== EMC1 ER membrane protein complex subunit 1 in Drosophila melanogaster ==

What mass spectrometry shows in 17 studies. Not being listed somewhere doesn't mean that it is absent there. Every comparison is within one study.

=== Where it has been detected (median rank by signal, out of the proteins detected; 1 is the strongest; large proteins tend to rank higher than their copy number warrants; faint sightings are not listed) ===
* S2R+ cells: #490 of 4200 (1 study)
* testis: #660 of 5700 (1 study)
* embryo: #560 of 1600 (1 study)
* head: #1000 of 5300 (3 studies, 1000 to 1600)
* midgut: #580 of 1400 (1 study)
* prepupa: #1400 of 6900 (1 study)
* flight muscle: #990 of 2200 (1 study)
* larva: #1500 of 5100 (2 studies, 1400 to 1600)

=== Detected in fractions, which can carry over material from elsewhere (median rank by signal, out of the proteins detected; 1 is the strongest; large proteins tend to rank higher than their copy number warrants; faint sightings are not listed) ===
* S2 cells, lipid droplets: #200 of 4100 (1 study)
* Kc167 cells, nucleus: #340 of 3600 (1 study)
* embryo, nucleus: #380 of 3600 (1 study)
* L2-4 cells, soluble nuclear extract: #480 of 3800 (1 study)
* L2-4 cells, final pellet: #480 of 3300 (1 study)
* L2-4 cells, membranes: #650 of 3900 (1 study)
* L2-4 cells, chromatin: #720 of 3400 (1 study)

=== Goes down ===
* POLγ exonuclease-deficient mtDNA mutator vs tamas wild-type control [fat body of third instar Drosophila melanogaster larvae]: 1.6x (n=4)

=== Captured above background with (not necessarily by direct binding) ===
* Golgi Mgat2-TurboID vs cytosolic V5-TurboID labeling [NeutrAvidin pull-downs of biotinylated proteins from fat body of Drosophila melanogaster larvae 6 h after wing imaginal disc ablation]: 9.8x (n=3)
* ER BirA*G3-ER vs cytosolic V5-TurboID labeling [NeutrAvidin pull-downs of biotinylated proteins from fat body of Drosophila melanogaster larvae 6 h after wing imaginal disc ablation]: 9.4x (n=3)
* Golgi Mgat2-TurboID vs lacZ without TurboID [NeutrAvidin pull-downs of biotinylated proteins from fat body of Drosophila melanogaster larvae 6 h after wing imaginal disc ablation]: 6.8x (n=3)
* dSTING-MiniTurbo pull-down vs EGFP control [streptavidin pull-downs of biotinylated proteins from Drosophila S2 cells]: 2.5x (n=6)

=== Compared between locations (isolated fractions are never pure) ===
* jump muscle vs flight muscle [Drosophila melanogaster]: 1.8x higher (n=2)